Title: Aedes aegypti Cytochrome c oxidase polypeptide Va (5565701) [Q1HRJ0]

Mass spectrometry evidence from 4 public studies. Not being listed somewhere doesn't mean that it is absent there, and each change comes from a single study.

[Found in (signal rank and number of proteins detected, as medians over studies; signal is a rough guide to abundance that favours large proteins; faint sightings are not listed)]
midgut | #100 of 2900 (1 study)
larva | #120 of 860 (1 study)
Aag-2 cells | #330 of 1400 (1 study)
Aag-2 cells (Aedes aegypti with Chikungunya virus) | #370 of 1300 (1 study)
embryo (Aedes aegypti with Wolbachia pipientis) | #530 of 1000 (1 study)
testis (Aedes aegypti with Wolbachia pipientis) | #1400 of 2400 (1 study)